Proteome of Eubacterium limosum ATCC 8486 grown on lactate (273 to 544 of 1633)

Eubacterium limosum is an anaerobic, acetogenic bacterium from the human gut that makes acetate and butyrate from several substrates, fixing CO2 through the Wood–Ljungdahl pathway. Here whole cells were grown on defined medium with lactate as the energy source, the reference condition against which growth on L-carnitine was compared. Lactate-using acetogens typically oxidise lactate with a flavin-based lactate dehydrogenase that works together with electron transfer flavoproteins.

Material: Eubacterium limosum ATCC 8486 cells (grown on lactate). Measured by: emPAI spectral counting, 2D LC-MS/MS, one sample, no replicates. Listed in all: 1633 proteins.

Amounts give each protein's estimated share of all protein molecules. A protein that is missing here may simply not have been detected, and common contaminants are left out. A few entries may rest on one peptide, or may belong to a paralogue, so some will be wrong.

| rank | id | protein name | share (%) |
| --- | --- | --- | --- |
| 273 | WP_038352538.1 | histidine--tRNA ligase | 0.018 |
| 274 | WP_038353657.1 | adenylosuccinate synthetase | 0.018 |
| 275 | WP_038352401.1 | hypothetical protein | 0.018 |
| 276 | WP_013381440.1 | aspartate kinase | 0.018 |
| 277 | WP_013379248.1 | aspartyl-tRNA amidotransferase subunit B | 0.018 |
| 278 | WP_038352587.1 | 4-hydroxy-tetrahydrodipicolinate reductase | 0.018 |
| 279 | WP_013382332.1 | propanediol dehydratase large subunit | 0.018 |
| 280 | WP_081571251.1 | hypothetical protein | 0.018 |
| 281 | WP_038351572.1 | riboflavin synthase | 0.018 |
| 282 | WP_038350644.1 | leucine--tRNA ligase | 0.018 |
| 283 | WP_038352195.1 | phosphate butyryltransferase | 0.018 |
| 284 | WP_038353329.1 | haloacid dehalogenase | 0.018 |
| 285 | WP_038352848.1 | nucleotide exchange factor GrpE | 0.018 |
| 286 | WP_038351482.1 | hypothetical protein | 0.018 |
| 287 | WP_038353059.1 | UDP-glucose 4-epimerase GalE | 0.018 |
| 288 | WP_038351882.1 | 1-(5-phosphoribosyl)-5-((5-phosphoribosylamino)methylideneamino)imidazole-4-carboxamide isomerase | 0.018 |
| 289 | WP_038354169.1 | isocitrate dehydrogenase | 0.017 |
| 290 | WP_038350910.1 | phosphoglucomutase | 0.017 |
| 291 | WP_038353221.1 | 2-hydroxyacid dehydrogenase | 0.017 |
| 292 | WP_052237281.1 | zinc ribbon domain-containing protein | 0.017 |
| 293 | WP_052237323.1 | hypothetical protein | 0.017 |
| 294 | WP_038351038.1 | PTS mannitol transporter subunit IICBA | 0.017 |
| 295 | WP_038352745.1 | TrpB-like pyridoxal-phosphate dependent enzyme | 0.017 |
| 296 | WP_052237048.1 | hypothetical protein | 0.017 |
| 297 | WP_038353269.1 | thiol reductase thioredoxin | 0.017 |
| 298 | WP_038352612.1 | serine--tRNA ligase | 0.017 |
| 299 | WP_052237212.1 | DNA-directed RNA polymerase subunit beta | 0.016 |
| 300 | WP_038352622.1 | NADH dehydrogenase | 0.016 |
| 301 | WP_038353320.1 | PTS galactitol transporter subunit IIB | 0.016 |
| 302 | WP_052237268.1 | 5'-methylthioadenosine/S-adenosylhomocysteine nucleosidase | 0.016 |
| 303 | WP_038352886.1 | hypothetical protein | 0.016 |
| 304 | WP_038353933.1 | acetyl-CoA carboxylase biotin carboxyl carrier protein subunit | 0.016 |
| 305 | WP_038351805.1 | repressor LexA | 0.016 |
| 306 | WP_038352809.1 | elongation factor P | 0.016 |
| 307 | WP_013381783.1 | adenine phosphoribosyltransferase | 0.016 |
| 308 | WP_013382256.1 | 50S ribosomal protein L17 | 0.016 |
| 309 | WP_038354172.1 | 4-hydroxythreonine-4-phosphate dehydrogenase | 0.016 |
| 310 | WP_038351403.1 | transcriptional regulator NrdR | 0.016 |
| 311 | WP_081571317.1 | hypothetical protein | 0.016 |
| 312 | WP_052237018.1 | hypothetical protein | 0.016 |
| 313 | WP_013380000.1 | DNA-binding response regulator | 0.015 |
| 314 | WP_038351571.1 | bifunctional diaminohydroxyphosphoribosylaminopyrimidine deaminase/5-amino-6-(5-phosphoribosylamino)uracil reductase | 0.015 |
| 315 | WP_038353163.1 | ribonuclease J | 0.015 |
| 316 | WP_038352225.1 | nucleoid-associated protein, YbaB/EbfC family | 0.015 |
| 317 | WP_013382331.1 | propanediol dehydratase medium subunit | 0.015 |
| 318 | WP_038350857.1 | 2,3-bisphosphoglycerate-independent phosphoglycerate mutase | 0.015 |
| 319 | WP_013382371.1 | UTP--glucose-1-phosphate uridylyltransferase | 0.015 |
| 320 | WP_013381354.1 | DNA-binding response regulator | 0.015 |
| 321 | WP_013381795.1 | ABC transporter ATP-binding protein | 0.015 |
| 322 | WP_013381454.1 | flavodoxin | 0.015 |
| 323 | WP_038352812.1 | 30S ribosomal protein S20 | 0.015 |
| 324 | WP_038350882.1 | ABC transporter ATP-binding protein | 0.015 |
| 325 | WP_013382081.1 | peptide ABC transporter ATP-binding protein | 0.015 |
| 326 | WP_038352008.1 | hypothetical protein | 0.015 |
| 327 | WP_038354178.1 | glucose-6-phosphate isomerase | 0.015 |
| 328 | WP_038351653.1 | aspartate aminotransferase family protein | 0.015 |
| 329 | WP_038353552.1 | hypothetical protein | 0.015 |
| 330 | WP_081571347.1 | transcriptional regulator | 0.015 |
| 331 | WP_038351657.1 | argininosuccinate lyase | 0.015 |
| 332 | WP_038352557.1 | CTP synthetase | 0.015 |
| 333 | WP_038350825.1 | pyruvate carboxylase | 0.015 |
| 334 | WP_038353796.1 | NADH dehydrogenase | 0.014 |
| 335 | WP_038350654.1 | cell division ATP-binding protein FtsE | 0.014 |
| 336 | WP_052237498.1 | iron-dependent transcriptional regulator | 0.014 |
| 337 | WP_038351878.1 | histidinol dehydrogenase | 0.014 |
| 338 | WP_052237424.1 | transaldolase | 0.014 |
| 339 | WP_038350728.1 | phosphoribosylformylglycinamidine synthase | 0.014 |
| 340 | WP_038352050.1 | B12 lower ligand biosynthesis ThiC-like protein BzaB | 0.014 |
| 341 | WP_038354116.1 | nicotinate-nucleotide--dimethylbenzimidazole phosphoribosyltransferase | 0.014 |
| 342 | WP_038352851.1 | protein-tyrosine-phosphatase | 0.014 |
| 343 | WP_038353033.1 | peptidylprolyl isomerase | 0.014 |
| 344 | WP_013382056.1 | ribose-phosphate pyrophosphokinase | 0.014 |
| 345 | WP_038352499.1 | arginine--tRNA ligase | 0.014 |
| 346 | WP_038352193.1 | hypothetical protein | 0.014 |
| 347 | WP_081571093.1 | hypothetical protein | 0.014 |
| 348 | WP_038350812.1 | 5-formyltetrahydrofolate cyclo-ligase | 0.014 |
| 349 | WP_013381362.1 | transcriptional regulator | 0.014 |
| 350 | WP_052237478.1 | transcriptional regulator | 0.014 |
| 351 | WP_038351879.1 | histidinol-phosphate transaminase | 0.014 |
| 352 | WP_038352528.1 |  | 0.014 |
| 353 | WP_038352416.1 | UDP-glucose 4-epimerase GalE | 0.014 |
| 354 | WP_038354121.1 | orotate phosphoribosyltransferase | 0.013 |
| 355 | WP_038350958.1 | fuculose phosphate aldolase | 0.013 |
| 356 | WP_052237107.1 | electron transporter | 0.013 |
| 357 | WP_038353685.1 | fructose-bisphosphate aldolase | 0.013 |
| 358 | WP_050814047.1 | ferredoxin | 0.013 |
| 359 | WP_038350928.1 | ABC transporter | 0.013 |
| 360 | WP_038352426.1 | polyribonucleotide nucleotidyltransferase | 0.013 |
| 361 | WP_038353455.1 | aspartate aminotransferase | 0.013 |
| 362 | WP_081571133.1 | glucose-1-phosphate adenylyltransferase | 0.013 |
| 363 | WP_038352669.1 | GTP cyclohydrolase I FolE | 0.013 |
| 364 | WP_038351200.1 | hypothetical protein | 0.013 |
| 365 | WP_013380493.1 | V-type ATP synthase subunit F | 0.013 |
| 366 | WP_038354114.1 | glutamate decarboxylase | 0.013 |
| 367 | WP_038351134.1 | cysteine synthase | 0.013 |
| 368 | WP_038354117.1 | HDIG domain-containing protein | 0.013 |
| 369 | WP_038353071.1 | dTDP-4-dehydrorhamnose 3,5-epimerase | 0.013 |
| 370 | WP_038350938.1 | isoleucine--tRNA ligase | 0.013 |
| 371 | WP_013379990.1 | 50S ribosomal protein L27 | 0.013 |
| 372 | WP_038352692.1 | FMN reductase | 0.013 |
| 373 | WP_013380785.1 | UMP kinase | 0.013 |
| 374 | WP_038352263.1 | precorrin-8X methylmutase | 0.013 |
| 375 | WP_038353512.1 | glyoxalase/bleomycin resistance/dioxygenase family protein | 0.012 |
| 376 | WP_038353976.1 | hypothetical protein | 0.012 |
| 377 | WP_038352791.1 | class I fructose-bisphosphate aldolase | 0.012 |
| 378 | WP_038353309.1 | DNA-binding protein | 0.012 |
| 379 | WP_038354119.1 | ABC transporter | 0.012 |
| 380 | WP_081571156.1 | transcription antitermination factor NusB | 0.012 |
| 381 | WP_038353016.1 | MarR family transcriptional regulator | 0.012 |
| 382 | WP_038352650.1 | YggS family pyridoxal phosphate enzyme | 0.012 |
| 383 | WP_013378580.1 | transcriptional regulator | 0.012 |
| 384 | WP_038352222.1 | phosphocarrier protein HPr | 0.012 |
| 385 | WP_038354228.1 | ribonuclease III | 0.012 |
| 386 | WP_038351909.1 | electron transfer flavoprotein subunit beta | 0.012 |
| 387 | WP_038351986.1 | cysteine--tRNA ligase | 0.012 |
| 388 | WP_038354066.1 | hypothetical protein | 0.012 |
| 389 | WP_038351413.1 | amidophosphoribosyltransferase | 0.012 |
| 390 | WP_038353051.1 | hypothetical protein | 0.012 |
| 391 | WP_038350993.1 | ABC transporter | 0.012 |
| 392 | WP_038351640.1 | phosphoglucosamine mutase | 0.012 |
| 393 | WP_052237324.1 | hypothetical protein | 0.012 |
| 394 | WP_038350969.1 | CarD family transcriptional regulator | 0.012 |
| 395 | WP_038352257.1 | hypothetical protein | 0.012 |
| 396 | WP_038350856.1 | V-type H(+)-translocating pyrophosphatase | 0.012 |
| 397 | WP_038353313.1 | DNA polymerase III subunit beta | 0.012 |
| 398 | WP_038352626.1 | hypothetical protein | 0.012 |
| 399 | WP_038354159.1 | branched chain amino acid aminotransferase | 0.012 |
| 400 | WP_038351079.1 | ferredoxin | 0.012 |
| 401 | WP_038352430.1 | DNA recombination/repair protein RecA | 0.012 |
| 402 | WP_038352815.1 | MBL fold metallo-hydrolase | 0.012 |
| 403 | WP_052237137.1 | hypothetical protein | 0.012 |
| 404 | WP_038350911.1 | ornithine carbamoyltransferase | 0.011 |
| 405 | WP_038351880.1 | imidazoleglycerol-phosphate dehydratase | 0.011 |
| 406 | WP_038353885.1 | tryptophan synthase subunit alpha | 0.011 |
| 407 | WP_038352879.1 | proline--tRNA ligase | 0.011 |
| 408 | WP_038351601.1 | biotin synthase BioB | 0.011 |
| 409 | WP_038351755.1 | ubiquinone biosynthesis methyltransferase UbiE | 0.011 |
| 410 | WP_038351418.1 | ATP-dependent protease ATP-binding subunit HslU | 0.011 |
| 411 | WP_038352846.1 | molecular chaperone DnaJ | 0.011 |
| 412 | WP_038351329.1 | electron transporter RnfC | 0.011 |
| 413 | WP_038353423.1 | prephenate dehydrogenase | 0.011 |
| 414 | WP_013380496.1 | V-type ATP synthase subunit D | 0.011 |
| 415 | WP_038351268.1 | cytidylate kinase | 0.011 |
| 416 | WP_013381008.1 | uracil phosphoribosyltransferase | 0.011 |
| 417 | WP_038353007.1 | thiol reductase thioredoxin | 0.011 |
| 418 | WP_038351877.1 | ATP phosphoribosyltransferase regulatory subunit | 0.011 |
| 419 | WP_013381903.1 | transcriptional regulator | 0.011 |
| 420 | WP_038353583.1 | PTS galactitol transporter subunit IIB | 0.011 |
| 421 | WP_038352630.1 | dihydroxyacetone kinase | 0.011 |
| 422 | WP_038352103.1 | hypothetical protein | 0.011 |
| 423 | WP_038351328.1 | aminopeptidase | 0.011 |
| 424 | WP_038352473.1 | hydrolase | 0.011 |
| 425 | WP_038350751.1 | UDP-N-acetylenolpyruvoylglucosamine reductase | 0.011 |
| 426 | WP_038352707.1 | hypothetical protein | 0.011 |
| 427 | WP_052237434.1 | hypothetical protein | 0.011 |
| 428 | WP_038353198.1 | ArsC family transcriptional regulator | 0.011 |
| 429 | WP_038354128.1 | aspartyl/glutamyl-tRNA amidotransferase subunit B | 0.011 |
| 430 | WP_038351061.1 | FAD/NAD(P)-binding oxidoreductase | 0.011 |
| 431 | WP_038352681.1 | [FeFe] hydrogenase H-cluster radical SAM maturase HydG | 0.011 |
| 432 | WP_013382279.1 | 50S ribosomal protein L16 | 0.011 |
| 433 | WP_038350688.1 | hypothetical protein | 0.011 |
| 434 | WP_038353563.1 | dihydrodipicolinate reductase | 0.011 |
| 435 | WP_038350965.1 | pyridine nucleotide-disulfide oxidoreductase | 0.011 |
| 436 | WP_038352422.1 | ribonucleoside-diphosphate reductase | 0.011 |
| 437 | WP_038351996.1 | hypothetical protein | 0.011 |
| 438 | WP_038353378.1 | pyrroline-5-carboxylate reductase | 0.01 |
| 439 | WP_038351631.1 | threonine--tRNA ligase | 0.01 |
| 440 | WP_013382423.1 | 30S ribosomal protein S12 | 0.01 |
| 441 | WP_038353536.1 | hypothetical protein | 0.01 |
| 442 | WP_038351075.1 | triose-phosphate isomerase | 0.01 |
| 443 | WP_038351486.1 | ATP synthase subunit A | 0.01 |
| 444 | WP_038353882.1 | malate dehydrogenase | 0.01 |
| 445 | WP_038351149.1 | ABC transporter permease | 0.01 |
| 446 | WP_038352466.1 | RNA polymerase sigma factor RpoD | 0.01 |
| 447 | WP_038351266.1 | dihydroxy-acid dehydratase | 0.01 |
| 448 | WP_038352031.1 | transaldolase | 0.01 |
| 449 | WP_038350962.1 | exodeoxyribonuclease III | 0.01 |
| 450 | WP_038352517.1 | histidine kinase | 0.01 |
| 451 | WP_038352795.1 | thioredoxin-disulfide reductase | 0.01 |
| 452 | WP_038351859.1 | ubiquinone biosynthesis protein COQ7 | 0.01 |
| 453 | WP_038352919.1 | 4Fe-4S ferredoxin | 0.01 |
| 454 | WP_038350717.1 | adenylosuccinate lyase | 0.01 |
| 455 | WP_038351634.1 | phenylalanine--tRNA ligase subunit beta | 0.01 |
| 456 | WP_038351511.1 | amino acid-binding protein | 0.01 |
| 457 | WP_038352881.1 | transcription termination/antitermination protein NusG | 0.01 |
| 458 | WP_038352993.1 | hypothetical protein | 0.01 |
| 459 | WP_038351671.1 | TSCPD domain-containing protein | 0.0099 |
| 460 | WP_038352051.1 | nicotinate-nucleotide--dimethylbenzimidazole phosphoribosyltransferase | 0.0098 |
| 461 | WP_038351433.1 | translation initiation factor IF-2 | 0.0097 |
| 462 | WP_038352608.1 | peptidase M16 | 0.0097 |
| 463 | WP_038351387.1 | arylesterase | 0.0097 |
| 464 | WP_052237041.1 | hypothetical protein | 0.0096 |
| 465 | WP_038351602.1 | dethiobiotin synthase | 0.0096 |
| 466 | WP_038351633.1 | phenylalanine--tRNA ligase subunit alpha | 0.0096 |
| 467 | WP_038352210.1 | xanthine phosphoribosyltransferase | 0.0096 |
| 468 | WP_038351447.1 | NimC/NimA family protein | 0.0095 |
| 469 | WP_013379436.1 | GMP synthase (glutamine-hydrolyzing) | 0.0095 |
| 470 | WP_038353427.1 | CRISPR-associated protein | 0.0095 |
| 471 | WP_038354129.1 | aspartyl/glutamyl-tRNA amidotransferase subunit A | 0.0094 |
| 472 | ramQ | Corrinoid activation enzyme RamQ | 0.0094 |
| 473 | WP_013381794.1 | ABC transporter ATP-binding protein | 0.0094 |
| 474 | WP_038351405.1 | diaminopimelate decarboxylase | 0.0094 |
| 475 | WP_052237340.1 | UDP-N-acetylmuramate--L-alanine ligase | 0.0094 |
| 476 | WP_038351022.1 | 1-(5-phosphoribosyl)-5-amino-4-imidazole-carboxylate carboxylase | 0.0093 |
| 477 | WP_038353924.1 | beta-ketoacyl-[acyl-carrier-protein] synthase II | 0.0092 |
| 478 | WP_052237353.1 | cell division protein FtsH | 0.0092 |
| 479 | WP_013382250.1 | 30S ribosomal protein S9 | 0.0092 |
| 480 | WP_038354170.1 | hypothetical protein | 0.0092 |
| 481 | WP_038353690.1 | hypothetical protein | 0.0091 |
| 482 | WP_038353297.1 | molecular chaperone Hsp33 | 0.0091 |
| 483 | WP_038351655.1 | bifunctional ornithine acetyltransferase/N-acetylglutamate synthase | 0.0091 |
| 484 | WP_038353883.1 | hypothetical protein | 0.0091 |
| 485 | WP_038352893.1 | ferredoxin | 0.0091 |
| 486 | WP_038353456.1 | hypothetical protein | 0.0091 |
| 487 | WP_038352202.1 | CopG family transcriptional regulator | 0.0091 |
| 488 | WP_013381051.1 | TetR family transcriptional regulator | 0.009 |
| 489 | WP_013379511.1 | phosphoribosylformylglycinamidine cyclo-ligase | 0.009 |
| 490 | WP_038353656.1 | carbamoyl-phosphate synthase small subunit | 0.0089 |
| 491 | WP_038352271.1 | 5'-methylthioadenosine phosphorylase | 0.0089 |
| 492 | WP_038352642.1 | guanylate kinase | 0.0089 |
| 493 | WP_038351858.1 | bacteriocin | 0.0089 |
| 494 | WP_038353682.1 | deoxyribose-phosphate aldolase | 0.0089 |
| 495 | WP_038353052.1 | peptidase | 0.0088 |
| 496 | WP_038353723.1 | 2-isopropylmalate synthase | 0.0088 |
| 497 | WP_081571095.1 | short-chain dehydrogenase | 0.0088 |
| 498 | WP_038351973.1 | dihydrolipoyl dehydrogenase | 0.0088 |
| 499 | WP_013382318.1 | propanediol utilization: polyhedral bodies pduT | 0.0087 |
| 500 | WP_038353265.1 | ABC transporter ATP-binding protein | 0.0087 |
| 501 | WP_038350687.1 | aminoacyl-histidine dipeptidase | 0.0087 |
| 502 | WP_038353691.1 | hypothetical protein | 0.0087 |
| 503 | WP_038351104.1 | fatty acid-binding protein DegV | 0.0087 |
| 504 | WP_038352880.1 | 50S ribosomal protein L11 | 0.0087 |
| 505 | WP_038352605.1 | transcriptional repressor | 0.0087 |
| 506 | WP_038352808.1 | Asp23/Gls24 family envelope stress response protein | 0.0087 |
| 507 | WP_038351202.1 | glycerol kinase | 0.0087 |
| 508 | WP_013380547.1 | citrate synthase | 0.0087 |
| 509 | WP_038353305.1 | chromosome partitioning protein ParB | 0.0086 |
| 510 | WP_013379147.1 | DNA-directed RNA polymerase sigma-70 factor | 0.0086 |
| 511 | WP_013380782.1 | transcription termination/antitermination protein NusA | 0.0086 |
| 512 | WP_038351389.1 | iron hydrogenase | 0.0086 |
| 513 | WP_052237051.1 | hypothetical protein | 0.0086 |
| 514 | WP_013380838.1 | hypothetical protein | 0.0086 |
| 515 | WP_038353521.1 | 2-hydroxyacid dehydrogenase | 0.0085 |
| 516 | WP_038352671.1 | dihydropteroate synthase | 0.0085 |
| 517 | WP_038350680.1 | threonine synthase | 0.0085 |
| 518 | WP_081571116.1 | hypothetical protein | 0.0085 |
| 519 | WP_038352474.1 | aspartate carbamoyltransferase | 0.0085 |
| 520 | WP_038354041.1 | hypothetical protein | 0.0085 |
| 521 | WP_038351492.1 | UDP-glucose 6-dehydrogenase | 0.0084 |
| 522 | WP_038353148.1 | hypothetical protein | 0.0084 |
| 523 | WP_038354131.1 | alcohol dehydrogenase | 0.0084 |
| 524 | WP_038352899.1 | peptide chain release factor 1 | 0.0084 |
| 525 | WP_038350736.1 | hypothetical protein | 0.0084 |
| 526 | WP_013382267.1 | 50S ribosomal protein L15 | 0.0084 |
| 527 | WP_013379507.1 | 5-(carboxyamino)imidazole ribonucleotide mutase | 0.0084 |
| 528 | WP_038353655.1 | carbamoyl phosphate synthase large subunit | 0.0084 |
| 529 | WP_052237064.1 | hypothetical protein | 0.0084 |
| 530 | WP_038350827.1 | chorismate synthase | 0.0083 |
| 531 | mtqC | Quaternary-amine-specific corrinoid protein | 0.0083 |
| 532 | WP_052237322.1 | hypothetical protein | 0.0083 |
| 533 | WP_038353913.1 | anthranilate phosphoribosyltransferase | 0.0083 |
| 534 | WP_038353036.1 | bifunctional N-acetylglucosamine-1-phosphate uridyltransferase/glucosamine-1-phosphate acetyltransferase | 0.0083 |
| 535 | WP_038353927.1 | 2-nitropropane dioxygenase | 0.0083 |
| 536 | WP_038353923.1 | beta-hydroxyacyl-ACP dehydratase | 0.0083 |
| 537 | WP_013381453.1 | tRNA 2-thiouridine(34) synthase MnmA | 0.0083 |
| 538 | WP_052237335.1 | hypothetical protein | 0.0083 |
| 539 | WP_038353072.1 | glucose-1-phosphate thymidylyltransferase | 0.0082 |
| 540 | WP_038354037.1 | redox-sensing transcriptional repressor Rex | 0.0082 |
| 541 | WP_013378701.1 | ATP phosphoribosyltransferase | 0.0082 |
| 542 | WP_038352840.1 | penicillin-binding protein | 0.0082 |
| 543 | WP_038353030.1 | RNA-binding protein S4 | 0.0082 |
| 544 | WP_038352030.1 | molecular chaperone HtpG | 0.0082 |